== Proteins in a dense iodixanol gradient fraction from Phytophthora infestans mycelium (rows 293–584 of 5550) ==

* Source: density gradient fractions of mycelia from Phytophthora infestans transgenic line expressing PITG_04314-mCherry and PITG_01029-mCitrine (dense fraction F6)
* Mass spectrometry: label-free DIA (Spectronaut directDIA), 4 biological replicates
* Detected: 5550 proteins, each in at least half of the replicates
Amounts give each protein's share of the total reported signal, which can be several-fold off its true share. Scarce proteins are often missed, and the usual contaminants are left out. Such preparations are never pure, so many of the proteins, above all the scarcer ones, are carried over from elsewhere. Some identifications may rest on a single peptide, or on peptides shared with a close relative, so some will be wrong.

293. PITG_11215, DnaJ subfamily C protein: 440 ppm
294. PITG_09400, pyruvate kinase: 440 ppm
295. PITG_02752, ribosomal RNA methyltransferase nop2-like protein: 440 ppm
296. PITG_15705, dihydrolipoamide succinyltransferase, putative: 440 ppm
297. PITG_14609, eukaryotic translation initiation factor 2 subunit beta: 440 ppm
298. PITG_13153, GTP-binding protein, putative: 430 ppm
299. PITG_19669, ubiquitin-like protein/ribosomal protein: 430 ppm
300. PITG_08802, NAD-specific glutamate dehydrogenase, putative: 430 ppm
301. PITG_10198, adenosylhomocysteinase: 430 ppm
302. PITG_00453, lipoamide acyltransferase component of branched-chain alpha-keto acid dehydrogenase complex, putative: 430 ppm
303. PITG_19535, proteasome subunit beta, putative: 420 ppm
304. PITG_08714, lysyl-tRNA synthetase: 420 ppm
305. PITG_15850, glycine dehydrogenase, mitochondrial precursor: 420 ppm
306. PITG_13750, conserved hypothetical protein: 420 ppm
307. PITG_04658, methylcrotonoyl-CoA carboxylase subunit alpha, putative: 410 ppm
308. PITG_04726, mitochondrial-processing peptidase subunit alpha, putative: 410 ppm
309. PITG_10819, midasin-like protein: 410 ppm
310. PITG_17123, T-complex protein 1 subunit gamma: 410 ppm
311. PITG_01184, eukaryotic translation initiation factor 3 subunit G, putative: 410 ppm
312. PITG_12882, electron transfer flavoprotein subunit alpha, mitochondrial precursor: 400 ppm
313. PITG_13301, H - or Na -translocating F-type, V-type and A-type ATPase (F-ATPase) Superfamily: 400 ppm
314. PITG_16328, tyrosyl-tRNA synthetase, putative: 400 ppm
315. PITG_07846, glycylpeptide N-tetradecanoyltransferase 2: 400 ppm
316. PITG_02664, ATP-dependent RNA helicase DBP2, putative: 400 ppm
317. PITG_12727, cysteine synthase: 400 ppm
318. PITG_04958, coatomer subunit beta': 400 ppm
319. PITG_05391, histone H1, putative: 390 ppm
320. PITG_20689, eukaryotic translation initiation factor 3 subunit H, putative: 390 ppm
321. PITG_00065, conserved hypothetical protein: 390 ppm
322. PITG_11588, hypothetical cleavage-induced protein: 390 ppm
323. PITG_08014, proteasome subunit beta type-2, putative: 390 ppm
324. PITG_10513, proteasome subunit alpha type-6, putative: 390 ppm
325. PITG_09939, conserved hypothetical protein: 380 ppm
326. PITG_03719, voltage-gated potassium channel subunit beta, putative: 380 ppm
327. PITG_03156, pre-rRNA-processing protein TSR1: 380 ppm
328. PITG_00203, mitochondrial-processing peptidase subunit beta: 380 ppm
329. PITG_16359, UTP-glucose-1-phosphate uridylyltransferase: 380 ppm
330. PITG_00183, dynamin-2: 370 ppm
331. PITG_15735, protein kinase, putative: 370 ppm
332. PITG_20116, 50S ribosomal protein L15: 370 ppm
333. PITG_09706, proteasome subunit beta, putative: 370 ppm
334. PITG_06118, V-type proton ATPase subunit B, putative: 370 ppm
335. PITG_18421, large subunit GTPase 1: 360 ppm
336. PITG_09282, calcium-transporting ATPase 1, endoplasmic reticulum-type, putative: 360 ppm
337. PITG_09284, actin, putative: 360 ppm
338. PITG_10442, conserved hypothetical protein: 360 ppm
339. PITG_00156, beta-tubulin: 360 ppm
340. PITG_02191, proteasome subunit beta type-6, putative: 360 ppm
341. PITG_16008, 40S ribosomal protein S27-like protein: 360 ppm
342. PITG_00132, phosphoglycerate kinase: 350 ppm
343. PITG_17716, voltage-dependent anion-selective channel protein, putative: 350 ppm
344. PITG_06604, fumarate hydratase, mitochondrial precursor: 350 ppm
345. PITG_03881, histone H2A: 350 ppm
346. PITG_10929, proteasome subunit alpha, putative: 350 ppm
347. PITG_11143, AP-1 complex subunit gamma-1: 350 ppm
348. PITG_05615, pyrophosphate-energized vacuolar membrane proton pump, putative: 350 ppm
349. PITG_14584, microtubule -associated protein EB1: 350 ppm
350. PITG_11474, conserved hypothetical protein: 350 ppm
351. PITG_01094, 26S proteasome non-ATPase regulatory subunit 11, putative: 350 ppm
352. PITG_10300, electron transfer flavoprotein subunit beta: 350 ppm
353. PITG_12961, alanyl-tRNA synthetase, mitochondrial precursor: 340 ppm
354. PITG_03301, DEAD/DEAH box RNA helicase, putative: 340 ppm
355. PITG_22200, conserved hypothetical protein: 340 ppm
356. PITG_02808, U3 small nucleolar RNA-associated protein, putative: 340 ppm
357. PITG_04906, glutaredoxin: 340 ppm
358. PITG_15771, hsp70-like protein: 340 ppm
359. PITG_19671, N-acetyltransferase 10: 340 ppm
360. PITG_00302, phenylalanyl-tRNA synthetase beta chain: 330 ppm
361. PITG_09005, conserved hypothetical protein: 330 ppm
362. PITG_18474, CCR4-NOT transcription complex subunit, putative: 330 ppm
363. PITG_01450, HECT E3 ubiquitin ligase, putative: 330 ppm
364. PITG_14608, 39S ribosomal protein L24, mitochondrial, putative: 330 ppm
365. PITG_07017, conserved hypothetical protein: 330 ppm
366. PITG_05374, argininosuccinate synthase: 330 ppm
367. PITG_05117, glycine amidinotransferase, mitochondrial precursor: 330 ppm
368. PITG_05498, heat shock protein 90, putative: 330 ppm
369. PITG_02925, ketol-acid reductoisomerase: 330 ppm
370. PITG_20527, DNA polymerase delta catalytic subunit: 330 ppm
371. PITG_09506, 30S ribosomal protein S5, putative: 320 ppm
372. PITG_12220, methionine aminopeptidase, putative: 320 ppm
373. PITG_00980, nuclear cap-binding protein subunit, putative: 320 ppm
374. PITG_09512, prohibitin-2: 320 ppm
375. PITG_05462, aldehyde dehydrogenase family 7 member A1: 320 ppm
376. PITG_02479, T-complex protein 1 subunit theta: 320 ppm
377. PITG_00172, proteasome subunit alpha, putative: 310 ppm
378. PITG_22743, dihydrolipoyllysine-residue succinyltransferase component of 2-oxoglutarate dehydrogenase complex, putative: 310 ppm
379. PITG_11592, serine protease family S15, putative: 310 ppm
380. PITG_03855, DNA-directed RNA polymerase I subunit RPA1, putative: 310 ppm
381. PITG_11630, eukaryotic translation initiation factor 1A, putative: 310 ppm
382. PITG_12682, cytochrome c: 300 ppm
383. PITG_13761, protoplast secreted protein 2 precursor: 300 ppm
384. PITG_00863, DEAD/DEAH box RNA helicase, putative: 300 ppm
385. PITG_15449, branched-chain-amino-acid aminotransferase: 300 ppm
386. PITG_20384, conserved hypothetical protein: 300 ppm
387. PITG_09796, V-type proton ATPase subunit E, putative: 300 ppm
388. PITG_20718, conserved hypothetical protein: 300 ppm
389. PITG_03220, proteasome subunit beta type-7, putative: 300 ppm
390. PITG_03112, importin-like protein: 300 ppm
391. PITG_09789, conserved hypothetical protein: 290 ppm
392. PITG_06263, H/ACA ribonucleoprotein complex subunit 4: 290 ppm
393. PITG_13826, hybrid signal transduction histidine kinase, putative: 290 ppm
394. PITG_17404, guanine nucleotide-binding protein: 290 ppm
395. PITG_10022, vacuolar protein sorting-associated protein 8: 290 ppm
396. PITG_04487, conserved hypothetical protein: 290 ppm
397. PITG_13737, protoplast secreted protein 2 precursor: 290 ppm
398. PITG_07953, 3-ketoacyl-CoA thiolase A: 290 ppm
399. PITG_15654, conserved hypothetical protein: 280 ppm
400. PITG_03150, proteasome subunit alpha type-3, putative: 280 ppm
401. PITG_00146, glucose-6-phosphate 1-dehydrogenase: 280 ppm
402. PITG_03856, peptidyl-prolyl cis-trans isomerase, putative: 280 ppm
403. PITG_08495, hypothetical protein: 280 ppm
404. PITG_01041, 60S acidic ribosomal protein P2, putative: 280 ppm
405. PITG_00967, conserved hypothetical protein: 280 ppm
406. PITG_06241, conserved hypothetical protein: 280 ppm
407. PITG_13980, ARP2/3 complex 20 kDa subunit: 280 ppm
408. PITG_06719, glycerol-3-phosphate dehydrogenase, mitochondrial precursor: 280 ppm
409. PITG_00697, conserved hypothetical protein: 280 ppm
410. PITG_00458, dihydrolipoyllysine-residue acetyltransferase component of pyruvate dehydrogenase complex, putative: 270 ppm
411. PITG_09817, ribose-phosphate pyrophosphokinase: 270 ppm
412. PITG_14278, eukaryotic translation initiation factor 4 gamma, putative: 270 ppm
413. PITG_01762, glycyl-tRNA synthetase: 270 ppm
414. PITG_21596, actin-related protein 2/3 complex subunit, putative: 270 ppm
415. PITG_04768, crinkler (CRN) family protein, putative: 270 ppm
416. PITG_00193, conserved hypothetical protein: 270 ppm
417. PITG_19557, putative dolichyl-diphosphooligosaccharide-protein glycosyltransferase 48kD subunit: 270 ppm
418. PITG_11923, mitochondrial 39-S ribosomal protein L47, putative: 270 ppm
419. PITG_19163, ATP-dependent RNA helicase, putative: 270 ppm
420. PITG_16966, 2-oxoglutarate dehydrogenase E1 component, putative: 270 ppm
421. PITG_11767, phosphoacetylglucosamine mutase, putative: 260 ppm
422. PITG_17993, conserved hypothetical protein: 260 ppm
423. PITG_02740, acetolactate synthase, mitochondrial precursor: 260 ppm
424. PITG_19054, peroxisomal multifunctional enzyme, putative: 260 ppm
425. PITG_10969, pre-mRNA-processing-splicing factor 8: 260 ppm
426. PITG_18392, T-complex protein 1 subunit beta: 260 ppm
427. PITG_07405, pyruvate kinase, putative: 260 ppm
428. PITG_10454, carbamoyl-phosphate synthase: 260 ppm
429. PITG_00401, ribosome maturation protein SBDS, putative: 260 ppm
430. PITG_00074, conserved hypothetical protein: 260 ppm
431. PITG_15640, peroxisomal 2,4-dienoyl-CoA reductase, putative: 260 ppm
432. PITG_15321, aminomethyltransferase: 260 ppm
433. PITG_06753, paired amphipathic helix protein Sin3, putative: 260 ppm
434. PITG_00867, conserved hypothetical protein: 260 ppm
435. PITG_03568, DEAD/DEAH box RNA helicase, putative: 250 ppm
436. PITG_09792, DEAD/DEAH box RNA helicase, putative: 250 ppm
437. PITG_00827, prohibitin: 250 ppm
438. PITG_14579, conserved hypothetical protein: 250 ppm
439. PITG_01181, conserved hypothetical protein: 250 ppm
440. PITG_01508, conserved hypothetical protein: 250 ppm
441. PITG_03308, conserved hypothetical protein: 250 ppm
442. PITG_07201, UDP-glucose:glycoprotein glucosyltransferase, putative: 250 ppm
443. PITG_14639, aminotransferase, putative: 240 ppm
444. PITG_04681, serine/threonine-protein phosphatase PP1-gamma catalytic subunit: 240 ppm
445. PITG_16113, conserved hypothetical protein: 240 ppm
446. PITG_12990, glutathione transferase, theta class: 240 ppm
447. PITG_19551, conserved hypothetical protein: 240 ppm
448. PITG_02502, T-complex protein 1 subunit zeta: 240 ppm
449. PITG_08326, DNA polymerase alpha catalytic subunit, putative: 240 ppm
450. PITG_02259, hsp70-like protein: 240 ppm
451. PITG_15393, eukaryotic translation initiation factor, putative: 240 ppm
452. PITG_09442, 40S ribosomal protein S21: 240 ppm
453. PITG_09547, conserved hypothetical protein: 240 ppm
454. PITG_08881, succinyl-CoA ligase beta-chain, mitochondrial precursor: 230 ppm
455. PITG_01389, proteasome subunit beta type-5, putative: 230 ppm
456. PITG_11625, conserved hypothetical protein: 230 ppm
457. PITG_17156, conserved hypothetical protein: 230 ppm
458. PITG_09521, conserved hypothetical protein: 230 ppm
459. PITG_19183, conserved hypothetical protein: 230 ppm
460. PITG_02921, valyl-tRNA synthetase: 230 ppm
461. PITG_18053, dolichyl-diphosphooligosaccharide-protein glycosyltransferase subunit: 230 ppm
462. PITG_17130, glyceraldehyde-3-phosphate dehydrogenase, putative: 230 ppm
463. PITG_21077, DNA-directed RNA polymerase II largest subunit: 230 ppm
464. PITG_01607, actin-like protein: 230 ppm
465. PITG_04862, RNA binding protein, putative: 230 ppm
466. PITG_16183, adhesin-like protein: 230 ppm
467. PITG_09985, pro-apoptotic serine protease nma111-like protein: 230 ppm
468. PITG_03764, polyribonucleotide nucleotidyltransferase, putative: 230 ppm
469. PITG_22839, nuclear mitotic apparatus protein, putative: 230 ppm
470. PITG_11127, coatomer subunit delta, putative: 220 ppm
471. PITG_01719, conserved hypothetical protein: 220 ppm
472. PITG_06636, conserved hypothetical protein: 220 ppm
473. PITG_05998, ribonucleoside-diphosphate reductase large subunit: 220 ppm
474. PITG_01783, acetyl-CoA acetyltransferase: 220 ppm
475. PITG_05171, 60S ribosomal protein L44: 220 ppm
476. PITG_16054, 60S ribosomal export protein nmd3, putative: 220 ppm
477. PITG_03555, importin-like protein: 220 ppm
478. PITG_21886, histidyl-tRNA synthetase: 220 ppm
479. PITG_09242, conserved hypothetical protein: 220 ppm
480. PITG_20562, RAC family serine/threonine-protein kinase: 210 ppm
481. PITG_12154, conserved hypothetical protein: 210 ppm
482. PITG_03560, conserved hypothetical protein: 210 ppm
483. PITG_21568, histone H1, putative: 210 ppm
484. PITG_06821, eukaryotic initiation factor 4E, putative: 210 ppm
485. PITG_01043, 3-phosphoinositide-dependent protein kinase, putative: 210 ppm
486. PITG_12158, Annexin (Annexin) Family: 210 ppm
487. PITG_16792, nucleolar GTP-binding protein 2: 210 ppm
488. PITG_18014, conserved hypothetical protein: 210 ppm
489. PITG_02420, DNA-directed RNA polymerase I subunit RPA2, putative: 210 ppm
490. PITG_10967, ras GTPase-activating protein-binding protein, putative: 210 ppm
491. PITG_22959, protein kinase, putative: 210 ppm
492. PITG_08600, vesicle-fusing ATPase, putative: 210 ppm
493. PITG_01255, eukaryotic translation initiation factor 5, putative: 210 ppm
494. PITG_04747, conserved hypothetical protein: 200 ppm
495. PITG_18554, Crinkler (CRN) family protein: 200 ppm
496. PITG_03802, eukaryotic translation initiation factor 6: 200 ppm
497. PITG_14284, conserved hypothetical protein: 200 ppm
498. PITG_09582, ATP phosphoribosyltransferase: 200 ppm
499. PITG_11648, chitobiosyldiphosphodolichol beta-mannosyltransferase, putative: 200 ppm
500. PITG_11743, nuclear pore complex protein, putative: 200 ppm
501. PITG_19646, pre-mRNA-processing factor 19, putative: 200 ppm
502. PITG_12300, phosphoribosylglycinamide synthetase, putative: 200 ppm
503. PITG_13174, translation initiation factor IF-2, putative: 200 ppm
504. PITG_04334, conserved hypothetical protein: 200 ppm
505. PITG_07887, 26S proteasome non-ATPase regulatory subunit 6: 200 ppm
506. PITG_12524, elongation factor 3, putative: 190 ppm
507. PITG_15873, NADH-cytochrome b5 reductase: 190 ppm
508. PITG_10185, conserved hypothetical protein: 190 ppm
509. PITG_05582, glutathione S-transferase, putative: 190 ppm
510. PITG_03549, coatomer subunit gamma, putative: 190 ppm
511. PITG_18354, succinate dehydrogenase flavoprotein subunit, mitochondrial precursor: 190 ppm
512. PITG_01427, DEAD/DEAH box RNA helicase, putative: 190 ppm
513. PITG_02854, aspartate-semialdehyde dehydrogenase, putative: 190 ppm
514. PITG_18823, Crinkler (CRN) family protein: 190 ppm
515. PITG_03032, conserved hypothetical protein: 190 ppm
516. PITG_13749, 2,3-bisphosphoglycerate-dependent phosphoglycerate mutase: 190 ppm
517. PITG_05631, myosin-like protein: 190 ppm
518. PITG_10017, conserved hypothetical protein: 190 ppm
519. PITG_11009, conserved hypothetical protein: 190 ppm
520. PITG_07197, 3-ketoacyl-CoA thiolase, mitochondrial: 190 ppm
521. PITG_02724, Cullin family protein, putative: 190 ppm
522. PITG_06986, 5'-3' exoribonuclease, putative: 190 ppm
523. PITG_02026, succinyl-CoA ligase subunit alpha, mitochondrial precursor: 190 ppm
524. PITG_12725, cysteine synthase: 180 ppm
525. PITG_08416, conserved hypothetical protein: 180 ppm
526. PITG_02238, conserved hypothetical protein: 180 ppm
527. PITG_01365, protein kinase, putative: 180 ppm
528. PITG_14195, enolase: 180 ppm
529. PITG_09950, conserved hypothetical protein: 180 ppm
530. PITG_11852, C2 domain-containing protein, putative: 180 ppm
531. PITG_15553, inorganic pyrophosphatase, putative: 180 ppm
532. PITG_01791, protein disulfide-isomerase, putative: 180 ppm
533. PITG_09488, small nuclear ribonucleoprotein Sm D3: 180 ppm
534. PITG_03348, RNA polymerase-associated protein CTR9: 180 ppm
535. PITG_06597, protein phosphatase 2A regulatory B subunit, putative: 180 ppm
536. PITG_07340, conserved hypothetical protein: 180 ppm
537. PITG_00194, casein kinase II subunit, putative: 180 ppm
538. PITG_09006, conserved hypothetical protein: 180 ppm
539. PITG_05300, methyltransferase: 180 ppm
540. PITG_13404, DNA-directed RNA polymerase II 135 kDa polypeptide: 180 ppm
541. PITG_00133, phosphoserine aminotransferase, putative: 180 ppm
542. PITG_10031, lysosomal alpha-mannosidase, putative: 180 ppm
543. PITG_08210, proteasome subunit beta type-3, putative: 170 ppm
544. PITG_07797, methionyl-tRNA synthetase, putative: 170 ppm
545. PITG_02186, FKBP-type peptidyl-prolyl cis-trans isomerase, putative: 170 ppm
546. PITG_09875, AP-4 complex subunit mu-1, putative: 170 ppm
547. PITG_05049, Crinkler (CRN) family protein: 170 ppm
548. PITG_00165, conserved hypothetical protein: 170 ppm
549. PITG_02968, choline dehydrogenase, putative: 170 ppm
550. PITG_04337, conserved hypothetical protein: 170 ppm
551. PITG_20397, conserved hypothetical protein: 170 ppm
552. PITG_10445, DNA-directed RNA polymerase I, II, and III subunit RPABC1, putative: 170 ppm
553. PITG_08598, 6-phosphogluconolactonase, putative: 170 ppm
554. PITG_04603, conserved hypothetical protein: 170 ppm
555. PITG_13017, ATP-dependent RNA helicase, putative: 170 ppm
556. PITG_09923, 6-phosphofructo-2-kinase/fructose-2, 6-biphosphatase, putative: 170 ppm
557. PITG_18104, conserved hypothetical protein: 170 ppm
558. PITG_04384, ribosome biogenesis regulatory protein: 160 ppm
559. PITG_08383, DNA-directed RNA polymerase III largest subunit: 160 ppm
560. PITG_16834, exodeoxyribonuclease: 160 ppm
561. PITG_09943, pre-mRNA-splicing factor ATP-dependent RNA helicase PRP43: 160 ppm
562. PITG_01864, conserved hypothetical protein: 160 ppm
563. PITG_09271, ornithine aminotransferase, mitochondrial precursor: 160 ppm
564. PITG_11569, metalloprotease family M17, putative: 160 ppm
565. PITG_07048, superoxide dismutase, mitochondrial precursor: 160 ppm
566. PITG_13905, 116 kDa U5 small nuclear ribonucleoprotein component, putative: 160 ppm
567. PITG_18330, conserved hypothetical protein: 160 ppm
568. PITG_16720, conserved hypothetical protein: 160 ppm
569. PITG_17445, glycerol kinase 1: 160 ppm
570. PITG_07644, replication factor C subunit 1: 160 ppm
571. PITG_03873, rab GDP dissociation inhibitor alpha: 160 ppm
572. PITG_07949, alpha-tubulin, putative: 160 ppm
573. PITG_07843, protein disulfide-isomerase, putative: 160 ppm
574. PITG_09600, conserved hypothetical protein: 160 ppm
575. PITG_02887, ribosome biogenesis protein BMS1: 160 ppm
576. PITG_14175, conserved hypothetical protein: 160 ppm
577. PITG_03897, conserved hypothetical protein: 150 ppm
578. PITG_03768, 50S ribosomal protein L4: 150 ppm
579. PITG_21765, conserved hypothetical protein: 150 ppm
580. PITG_03420, 50S ribosomal protein L13: 150 ppm
581. PITG_07567, brefeldin A-inhibited guanine nucleotide-exchange protein, putative: 150 ppm
582. PITG_07975, methylcrotonoyl-CoA carboxylase beta chain, mitochondrial precursor: 150 ppm
583. PITG_08338, nucleolar protein 6, putative: 150 ppm
584. PITG_18067, RAC family serine/threonine-protein kinase: 150 ppm